Mouse liver proteome after hepatocyte-specific expression of the selective autophagy inhibitor HyD-LIR-Venus

HyD-LIR-Venus is an engineered probe that occupies the LIR-docking site of ATG8-family proteins, blocking their binding to selective autophagy receptors and substrates that carry an LC3-interacting region. Mice carrying a Cre-dependent HyD-LIR-Venus transgene were crossed with Alb-Cre mice so that the probe is made only in hepatocytes. Whole livers from 5-week-old Cre-positive mice were compared with livers from flox/flox mice lacking Cre.

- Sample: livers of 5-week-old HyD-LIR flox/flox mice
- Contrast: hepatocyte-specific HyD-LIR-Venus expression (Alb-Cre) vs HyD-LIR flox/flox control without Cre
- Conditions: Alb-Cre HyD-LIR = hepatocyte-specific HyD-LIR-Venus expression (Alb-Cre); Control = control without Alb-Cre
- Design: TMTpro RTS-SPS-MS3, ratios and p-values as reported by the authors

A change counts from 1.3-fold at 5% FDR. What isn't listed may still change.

Of 2238 proteins tested, 227 were higher and 98 lower in “Alb-Cre HyD-LIR” than in “Control”.

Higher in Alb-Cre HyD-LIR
- Sfn 14-3-3 protein sigma; 84×
- Pls1 Plastin-1; 37×
- Sqstm1 Sequestosome-1; 35×
- Gipc2 PDZ domain-containing protein GIPC2; 32×
- Osbpl3 Oxysterol-binding protein-related protein 3; 26×
- Cyp2a5 Cytochrome P450 2A5; 22×
- Rtn4 Reticulon-4; 18×
- Gstm3 Glutathione S-transferase Mu 3; 17×
- Cbr3 Carbonyl reductase [NADPH] 3; 14×
- Oasl1 2'-5'-oligoadenylate synthase-like protein 1; 13×
- Gstp2 Glutathione S-transferase P 2; 12×
- Slc25a24 Mitochondrial adenyl nucleotide antiporter SLC25A24; 11×
- Ifit1 Antiviral innate immune response effector IFIT1; 9.8×
- Pygb Glycogen phosphorylase, brain form; 9.5×
- Naip2 Baculoviral IAP repeat-containing protein 1b; 8.9×
- Epb41l1 Band 4.1-like protein 1; 8.9×
- Calcoco1 Calcium-binding and coiled-coil domain-containing protein 1; 8.6×
- Rhpn2 Rhophilin-2; 8×
- Gstm1 Glutathione S-transferase Mu 1; 7.8×
- Maoa Amine oxidase [flavin-containing] A; 7.8×
- Pgd 6-phosphogluconate dehydrogenase, decarboxylating; 7.6×
- Ctps1 CTP synthase 1; 7.3×
- Cbr1 Carbonyl reductase [NADPH] 1; 7.3×
- Gclc Glutamate--cysteine ligase catalytic subunit; 7.2×
- Mvp Major vault protein; 7.2×
- Acot9 Acyl-coenzyme A thioesterase 9, mitochondrial; 7.1×
- H2-D1 H-2 class I histocompatibility antigen, D-D alpha chain; 7×
- Htatip2 Protein HTATIP2; 6.8×
- G6pdx Glucose-6-phosphate 1-dehydrogenase X; 6.7×
- Ces2c Acylcarnitine hydrolase; 6.5×
- Dst Dystonin; 6×
- Lgals1 Galectin-1; 5.8×
- Uap1l1 UDP-N-acetylhexosamine pyrophosphorylase-like protein 1; 5.6×
- Zbp1 Z-DNA-binding protein 1; 5.4×
- Ndrg1 Protein NDRG1; 5.2×
- Myh14 Myosin-14; 5.1×
- Nenf Neudesin; 5.1×
- Casp1 Caspase-1; 5×
- Samd9l Sterile alpha motif domain-containing protein 9-like; 5×
- Tex264 Testis-expressed protein 264 homolog; 4.9×
- Anxa2 Annexin A2; 4.9×
- Ephx1 Epoxide hydrolase 1; 4.9×
- Ces1 Liver carboxylesterase 1; 4.7×
- Ubqln2 Ubiquilin-2; 4.7×
- Ppl Periplakin; 4.6×
- Blvrb Flavin reductase (NADPH); 4.5×
- Ugdh UDP-glucose 6-dehydrogenase; 4.5×
- Gpx7 Glutathione peroxidase 7; 4.5×
- Gsr Glutathione reductase, mitochondrial; 4.4×
- Anxa5 Annexin A5; 4.4×
- Ccpg1 Cell cycle progression protein 1; 4.4×
- Gstm4 Glutathione S-transferase Mu 4; 4.3×
- Sec62 Translocation protein SEC62; 4.3×
- Lsp1 Lymphocyte-specific protein 1; 4.2×
- Dnajc10 DnaJ homolog subfamily C member 10; 4.1×
- Serpinh1 Serpin H1; 4.1×
- Tagln2 Transgelin-2; 3.9×
- Ces2e Pyrethroid hydrolase Ces2e; 3.9×
- Gstm2 Glutathione S-transferase Mu 2; 3.9×
- Ezr Ezrin; 3.8×
- Colgalt1 Procollagen galactosyltransferase 1; 3.7×
- Pros1 Vitamin K-dependent protein S; 3.7×
- Pgrmc1 Membrane-associated progesterone receptor component 1; 3.7×
- Slc35d1 Nucleotide sugar transporter SLC35D1; 3.7×
- Prune1 Exopolyphosphatase PRUNE1; 3.7×
- Gsta1 Glutathione S-transferase A1; 3.7×
- Clip2 CAP-Gly domain-containing linker protein 2; 3.6×
- Ugp2 UTP--glucose-1-phosphate uridylyltransferase; 3.6×
- Gbe1 1,4-alpha-glucan-branching enzyme; 3.5×
- Bche Cholinesterase; 3.5×
- Gbp6 Guanylate-binding protein 6; 3.4×
- Tmf1 TATA element modulatory factor; 3.4×
- Txnrd1 Thioredoxin reductase 1, cytoplasmic; 3.3×
- Rps6ka1 Ribosomal protein S6 kinase alpha-1; 3.3×
- Tkt Transketolase; 3.2×
- Dhx58 ATP-dependent RNA helicase DHX58; 3.2×
- Qsox2 Sulfhydryl oxidase 2; 3.2×
- Acaca Acetyl-CoA carboxylase 1; 3.1×
- Parp4 Protein mono-ADP-ribosyltransferase PARP4; 3.1×
- Sh3kbp1 SH3 domain-containing kinase-binding protein 1; 3.1×
- Carmil1 F-actin-uncapping protein LRRC16A; 3.1×
- Emilin1 EMILIN-1; 3.1×
- Msi2 RNA-binding protein Musashi homolog 2; 3×
- Mgat1 Alpha-1,3-mannosyl-glycoprotein 2-beta-N-acetylglucosaminyltransferase; 3×
- Pkm Pyruvate kinase PKM; 3×
- Tbcel Tubulin-specific chaperone cofactor E-like protein; 3×
- Cc2d1b Coiled-coil and C2 domain-containing protein 1B; 3×
- Prkar1a cAMP-dependent protein kinase type I-alpha regulatory subunit; 3×
- Arhgap18 Rho GTPase-activating protein 18; 2.9×
- Tax1bp1 Tax1-binding protein 1 homolog; 2.8×
- Myo9b Unconventional myosin-IXb; 2.8×
- Gss Glutathione synthetase; 2.7×
- Cep131 Centrosomal protein of 131 kDa; 2.7×
- Ckap4 Cytoskeleton-associated protein 4; 2.7×
- Derl1 Derlin-1; 2.7×
- Cp Ceruloplasmin; 2.7×
- Atxn10 Ataxin-10; 2.7×
- Pofut1 GDP-fucose protein O-fucosyltransferase 1; 2.6×
- Rps6ka3 Ribosomal protein S6 kinase alpha-3; 2.6×
- Psmb10 Proteasome subunit beta type-10; 2.6×
- Ireb2 Iron-responsive element-binding protein 2; 2.5×
- Ugt2b17 UDP-glucuronosyltransferase 2B17; 2.5×
- Nagk N-acetyl-D-glucosamine kinase; 2.5×
- Sdf4 45 kDa calcium-binding protein; 2.5×
- Flna Filamin-A; 2.4×
- Map4 Microtubule-associated protein 4; 2.4×
- Plin3 Perilipin-3; 2.4×
- Pon3 Serum paraoxonase/lactonase 3; 2.4×
- Mttp Microsomal triglyceride transfer protein large subunit; 2.4×
- Srgap2 SLIT-ROBO Rho GTPase-activating protein 2; 2.3×
- Tmx3 Protein disulfide-isomerase TMX3; 2.3×
- Bcap31 B-cell receptor-associated protein 31; 2.3×
- Chmp4b Charged multivesicular body protein 4b; 2.3×
- Ifi204 Interferon-activable protein 204; 2.3×
- Tuba1a Tubulin alpha-1A chain; 2.3×
- Ubap1 Ubiquitin-associated protein 1; 2.3×
- Gclm Glutamate--cysteine ligase regulatory subunit; 2.3×
- Arhgap17 Rho GTPase-activating protein 17; 2.3×
- Nt5c3a Cytosolic 5'-nucleotidase 3A; 2.3×
- Oga Protein O-GlcNAcase; 2.3×
- Pigt GPI-anchor transamidase component PIGT; 2.3×
- Parp10 Protein mono-ADP-ribosyltransferase PARP10; 2.2×
- Shtn1 Shootin-1; 2.2×
- Chdh Choline dehydrogenase, mitochondrial; 2.2×
- Aox1 Aldehyde oxidase 1; 2.2×
- Tjp2 Tight junction protein 2; 2.2×
- Gpx4 Phospholipid hydroperoxide glutathione peroxidase GPX4; 2.2×
- Alcam CD166 antigen; 2.2×
- Anxa7 Annexin A7; 2.1×
- Nap1l1 Nucleosome assembly protein 1-like 1; 2.1×
- Pepd Xaa-Pro dipeptidase; 2.1×
- Cybc1 Cytochrome b-245 chaperone 1; 2.1×
- Pcm1 Pericentriolar material 1 protein; 2.1×
- Aifm2 Ferroptosis suppressor protein 1; 2.1×
- Plod1 Procollagen-lysine,2-oxoglutarate 5-dioxygenase 1; 2.1×
- Ehd4 EH domain-containing protein 4; 2.1×
- Tmpo Lamina-associated polypeptide 2, isoforms beta/delta/epsilon/gamma; 2.1×
- Prdx3 Thioredoxin-dependent peroxide reductase, mitochondrial; 2.1×
- Psme1 Proteasome activator complex subunit 1; 2.1×
- Syap1 Synapse-associated protein 1; 2.1×
- Inppl1 Phosphatidylinositol 3,4,5-trisphosphate 5-phosphatase 2; 2.1×
- Erap1 Endoplasmic reticulum aminopeptidase 1; 2.1×
- Taldo1 Transaldolase; 2×
- Git1 ARF GTPase-activating protein GIT1; 2×
- Bin1 Myc box-dependent-interacting protein 1; 2×
- Sipa1 Signal-induced proliferation-associated protein 1; 2×
- Arfgap3 ADP-ribosylation factor GTPase-activating protein 3; 2×
- Tanc1 Protein TANC1; 2×
- Acox2 Peroxisomal acyl-coenzyme A oxidase 2; 2×
- Arhgdia Rho GDP-dissociation inhibitor 1; 2×
- Pik3ap1 Phosphoinositide 3-kinase adapter protein 1; 2×
- Acot8 Acyl-coenzyme A thioesterase 8; 2×
- Pcyox1 Prenylcysteine oxidase 1; 2×
- Coq8b Atypical kinase COQ8B, mitochondrial; 1.9×
- Mocos Molybdenum cofactor sulfurase; 1.9×
- Capns1 Calpain small subunit 1; 1.9×
- Cep170 Centrosomal protein of 170 kDa; 1.9×
- Apmap Adipocyte plasma membrane-associated protein; 1.9×
- Mesd LRP chaperone MESD; 1.9×
- Ctcf Transcriptional repressor CTCF; 1.9×
- Gcc2 GRIP and coiled-coil domain-containing protein 2; 1.9×
- Golph3l Golgi phosphoprotein 3-like; 1.9×
- Flnb Filamin-B; 1.9×
- Stat1 Signal transducer and activator of transcription 1; 1.9×
- Fscn1 Fascin; 1.9×
- Vps37a Vacuolar protein sorting-associated protein 37A; 1.8×
- Get3 ATPase GET3; 1.8×
- Bloc1s5 Biogenesis of lysosome-related organelles complex 1 subunit 5; 1.8×
- Tbc1d10b TBC1 domain family member 10B; 1.8×
- Psme2 Proteasome activator complex subunit 2; 1.8×
- Snx18 Sorting nexin-18; 1.8×
- Gstm6 Glutathione S-transferase Mu 6; 1.8×
- Col4a1 Collagen alpha-1(IV) chain; 1.8×
- Pitrm1 Presequence protease, mitochondrial; 1.8×
- Tut7 Terminal uridylyltransferase 7; 1.7×
- B3gat3 Galactosylgalactosylxylosylprotein 3-beta-glucuronosyltransferase 3; 1.7×
- Pbdc1 Protein PBDC1; 1.7×
- Rps27a Ubiquitin-ribosomal protein eS31 fusion protein; 1.7×
- Stxbp2 Syntaxin-binding protein 2; 1.7×
- Rabl3 Rab-like protein 3; 1.7×
- Unc45a Protein unc-45 homolog A; 1.7×
- Chmp6 Charged multivesicular body protein 6; 1.7×
- Bag6 Large proline-rich protein BAG6; 1.7×
- Lgals8 Galectin-8; 1.7×
- Eml1 Echinoderm microtubule-associated protein-like 1; 1.7×
- Txn Thioredoxin; 1.7×
- Acbd3 Golgi resident protein GCP60; 1.7×
- Zpr1 Zinc finger protein ZPR1; 1.7×
- Git2 ARF GTPase-activating protein GIT2; 1.6×
- Tubb6 Tubulin beta-6 chain; 1.6×
- Ywhag 14-3-3 protein gamma; 1.6×
- Esd S-formylglutathione hydrolase; 1.6×
- Atp6v1c1 V-type proton ATPase subunit C 1; 1.6×
- Gch1 GTP cyclohydrolase 1; 1.6×
- Snx1 Sorting nexin-1; 1.6×
- Cryzl2 Quinone oxidoreductase-like protein 2; 1.6×
- Osbp Oxysterol-binding protein 1; 1.6×
- Acad9 Complex I assembly factor ACAD9, mitochondrial; 1.5×
- Tyw5 tRNA wybutosine-synthesizing protein 5; 1.5×
- Sh3bgrl Adapter Sh3bgrl; 1.5×
- Rab5c Ras-related protein Rab-5C; 1.5×
- Usp14 Ubiquitin carboxyl-terminal hydrolase 14; 1.5×
- Dctn6 Dynactin subunit 6; 1.5×
- Dars2 Aspartate--tRNA ligase, mitochondrial; 1.5×
- Uba3 NEDD8-activating enzyme E1 catalytic subunit; 1.5×
- Vwa5a von Willebrand factor A domain-containing protein 5A; 1.5×
- Pisd Phosphatidylserine decarboxylase proenzyme, mitochondrial; 1.5×
- Bckdk Branched-chain alpha-ketoacid dehydrogenase kinase; 1.5×
- Vcl Vinculin; 1.5×
- Mylk Myosin light chain kinase, smooth muscle; 1.5×
- Psmg3 Proteasome assembly chaperone 3; 1.5×
- Usp5 Ubiquitin carboxyl-terminal hydrolase 5; 1.5×
- Eif6 Eukaryotic translation initiation factor 6; 1.5×
- Napg Gamma-soluble NSF attachment protein; 1.5×
- Dstn Destrin; 1.5×
- Rufy1 RUN and FYVE domain-containing protein 1; 1.4×
- Mapk9 Mitogen-activated protein kinase 9; 1.4×
- Wdr77 Methylosome protein WDR77; 1.4×
- Actr1b Beta-centractin; 1.4×
- Ddb1 DNA damage-binding protein 1; 1.4×
- Psmg1 Proteasome assembly chaperone 1; 1.4×
- Oplah 5-oxoprolinase; 1.4×
- Traf2 TNF receptor-associated factor 2; 1.4×
- Fyco1 FYVE and coiled-coil domain-containing protein 1; 1.4×
- Xdh Xanthine dehydrogenase/oxidase; 1.4×
- Atr Serine/threonine-protein kinase ATR; 1.3×
- Pik3r4 Phosphoinositide 3-kinase regulatory subunit 4; 1.3×

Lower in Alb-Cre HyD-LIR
- Serpina1e Alpha-1-antitrypsin 1-5; 14×
- Sult2a8 Sulfotransferase 2A8; 10×
- Hal Histidine ammonia-lyase; 9.6×
- Cd163 Scavenger receptor cysteine-rich type 1 protein M130; 6.9×
- Cyp2c29 Cytochrome P450 2C29; 6.1×
- Cyp2c50 Cytochrome P450 2C50; 5.8×
- Mup3 Major urinary protein 3; 5.5×
- Cyp2c54 Cytochrome P450 2C54; 5.3×
- Mup17 Major urinary protein 17; 4.8×
- Urad 2-oxo-4-hydroxy-4-carboxy-5-ureidoimidazoline decarboxylase; 4.5×
- C8b Complement component C8 beta chain; 4.2×
- Ass1 Argininosuccinate synthase; 3.9×
- Slc38a4 Sodium-coupled neutral amino acid transporter 4; 3.7×
- Oat Ornithine aminotransferase, mitochondrial; 3.6×
- Rgn Regucalcin; 3.3×
- Ptprd Receptor-type tyrosine-protein phosphatase delta; 3.3×
- Dpyd Dihydropyrimidine dehydrogenase [NADP(+)]; 3.2×
- Asl Argininosuccinate lyase; 3.2×
- Bhmt Betaine--homocysteine S-methyltransferase 1; 3.1×
- Aspdh Aspartate dehydrogenase domain-containing protein; 3×
- Cmah Cytidine monophosphate-N-acetylneuraminic acid hydroxylase; 3×
- Upb1 Beta-ureidopropionase; 3×
- Cps1 Carbamoyl-phosphate synthase [ammonia], mitochondrial; 2.8×
- Gnmt Glycine N-methyltransferase; 2.8×
- Enpep Glutamyl aminopeptidase; 2.8×
- Hpd 4-hydroxyphenylpyruvate dioxygenase; 2.8×
- Prodh2 Hydroxyproline dehydrogenase; 2.8×
- Gstz1 Maleylacetoacetate isomerase; 2.7×
- Ahcy Adenosylhomocysteinase; 2.7×
- Haao 3-hydroxyanthranilate 3,4-dioxygenase; 2.7×
- Cbs Cystathionine beta-synthase; 2.6×
- Ptprf Receptor-type tyrosine-protein phosphatase F; 2.6×
- Cyp2e1 Cytochrome P450 2E1; 2.5×
- Nudt7 Peroxisomal coenzyme A diphosphatase NUDT7; 2.5×
- Atm Serine-protein kinase ATM; 2.5×
- Uroc1 Urocanate hydratase; 2.4×
- Dcxr L-xylulose reductase; 2.3×
- Aox3 Aldehyde oxidase 3; 2.3×
- Pck1 Phosphoenolpyruvate carboxykinase, cytosolic [GTP]; 2.3×
- Mat1a S-adenosylmethionine synthase isoform type-1; 2.3×
- Mthfd1 C-1-tetrahydrofolate synthase, cytoplasmic; 2.2×
- Adi1 Acireductone dioxygenase; 2.2×
- Tmem30a Cell cycle control protein 50A; 2.1×
- Adh5 Alcohol dehydrogenase class-3; 2.1×
- Serpina1d Alpha-1-antitrypsin 1-4; 2.1×
- Ctsf Cathepsin F; 2×
- Myo1b Unconventional myosin-Ib; 2×
- Acox1 Peroxisomal acyl-coenzyme A oxidase 1; 2×
- Nherf1 Na(+)/H(+) exchange regulatory cofactor NHE-RF1; 2×
- Fam234a Protein FAM234A; 2×
- Fah Fumarylacetoacetase; 2×
- Sardh Sarcosine dehydrogenase, mitochondrial; 2×
- Synj2bp Synaptojanin-2-binding protein; 2×
- Qdpr Dihydropteridine reductase; 2×
- Kmo Kynurenine 3-monooxygenase; 2×
- Cpox Oxygen-dependent coproporphyrinogen-III oxidase, mitochondrial; 2×
- Acy1 Aminoacylase-1; 2×
- Adk Adenosine kinase; 1.9×
- Scrn2 Secernin-2; 1.9×
- Arf6 ADP-ribosylation factor 6; 1.9×
- Cct7 T-complex protein 1 subunit eta; 1.9×
- Endog Endonuclease G, mitochondrial; 1.9×
- Kynu Kynureninase; 1.8×
- Aldh8a1 2-aminomuconic semialdehyde dehydrogenase; 1.8×
- Iqgap2 Ras GTPase-activating-like protein IQGAP2; 1.8×
- Cask Peripheral plasma membrane protein CASK; 1.8×
- Abcb11 Bile salt export pump; 1.8×
- Scpep1 Retinoid-inducible serine carboxypeptidase; 1.8×
- Scp2 Sterol carrier protein 2; 1.8×
- Gphn Gephyrin; 1.8×
- Fggy FGGY carbohydrate kinase domain-containing protein; 1.8×
- Dmgdh Dimethylglycine dehydrogenase, mitochondrial; 1.8×
- Trim14 Tripartite motif-containing protein 14; 1.8×
- Hpn Serine protease hepsin; 1.7×
- Ppm1a Protein phosphatase 1A; 1.7×
- Tln2 Talin-2; 1.7×
- Mettl26 Methyltransferase-like 26; 1.7×
- Tst Thiosulfate sulfurtransferase; 1.7×
- Abhd14b Putative protein-lysine deacylase ABHD14B; 1.7×
- Gaa Lysosomal alpha-glucosidase; 1.7×
- Mmut Methylmalonyl-CoA mutase, mitochondrial; 1.6×
- Shroom1 Protein Shroom1; 1.6×
- Atpaf2 ATP synthase mitochondrial F1 complex assembly factor 2; 1.6×
- Ppa1 Inorganic pyrophosphatase; 1.6×
- Serpina1a Alpha-1-antitrypsin 1-1; 1.6×
- Pdzk1 Na(+)/H(+) exchange regulatory cofactor NHE-RF3; 1.6×
- Dtd2 D-aminoacyl-tRNA deacylase 2; 1.6×
- Rpl12 Large ribosomal subunit protein uL11; 1.6×
- Gba1 Lysosomal acid glucosylceramidase; 1.6×
- Rps11 Small ribosomal subunit protein uS17; 1.6×
- Wdtc1 WD and tetratricopeptide repeats protein 1; 1.6×
- Letmd1 LETM1 domain-containing protein 1; 1.6×
- Nags N-acetylglutamate synthase, mitochondrial; 1.6×
- Rps18 Small ribosomal subunit protein uS13; 1.4×
- Ppp4r3a Serine/threonine-protein phosphatase 4 regulatory subunit 3A; 1.4×
- Psmb6 Proteasome subunit beta type-6; 1.4×
- Dis3l2 DIS3-like exonuclease 2; 1.4×
- Aldh1l1 Cytosolic 10-formyltetrahydrofolate dehydrogenase; 1.3×

The autophagy receptor sequestosome-1 (p62) rises strongly, together with another receptor, CALCOCO1, as expected when receptors can no longer be delivered to autophagosomes. Many classic NRF2 targets are also elevated (glutathione S-transferases Mu 1 and Mu 3, the glutamate-cysteine ligase catalytic subunit, G6PD, 6-phosphogluconate dehydrogenase, and carbonyl reductases 1 and 3), consistent with p62 sequestering KEAP1. Urea cycle enzymes, major urinary proteins and several Cyp2c enzymes are lower, a pattern typical of stressed hepatocytes, and the drop in the Kupffer cell marker CD163 points to changes in the liver's cellular make-up.